## Neurospora crassa pcb-2 – proteasome endopeptidase complex [Q7SDF7]

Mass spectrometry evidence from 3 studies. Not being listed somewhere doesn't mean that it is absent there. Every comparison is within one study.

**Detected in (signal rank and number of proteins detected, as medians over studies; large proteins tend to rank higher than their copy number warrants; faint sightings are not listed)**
• mycelium | no. 1400 of 3600 (1 study)
• conidia | no. 1600 of 3600 (1 study)
• cultured cells | no. 1600 of 3200 (2 studies, 1600 to 1700)